# Bacillus subtilis yhbJ, Putative efflux system component YhbJ [O31593]

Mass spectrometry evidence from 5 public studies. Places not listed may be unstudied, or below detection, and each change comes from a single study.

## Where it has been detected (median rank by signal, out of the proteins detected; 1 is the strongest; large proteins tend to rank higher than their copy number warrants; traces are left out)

spores  no. 180 of 1300 (1 study)
cultured cells  no. 640 of 1800 (3 studies, 400 to 760)
pellicle biofilm  no. 1500 of 2500 (1 study)

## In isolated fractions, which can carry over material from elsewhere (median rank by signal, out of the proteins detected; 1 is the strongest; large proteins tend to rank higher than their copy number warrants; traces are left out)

cultured cells, soluble fraction  no. 460 of 1700 (1 study)

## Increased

Bacillus subtilis 168 cells grown in LB; ymcA deletion vs (p)ppGpp0 parent, late exponential phase: quantified only in ppGpp0 ΔymcA late exp. (n=4)
pellicle biofilm of Bacillus subtilis NCIB 3610; 20 h vs 8 h of biofilm growth: 2.5× (n=3)

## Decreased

Bacillus subtilis PY79 wild-type cells; 3% ethanol (60 min) vs untreated: 1.8× (n=3)
Bacillus subtilis PY79 cells with stop codons in rsbRA and rsbS and deletion of other stressosome components; 3% ethanol (60 min) vs untreated, in rsbRA/rsbS stop-codon strain: 1.6× (n=3)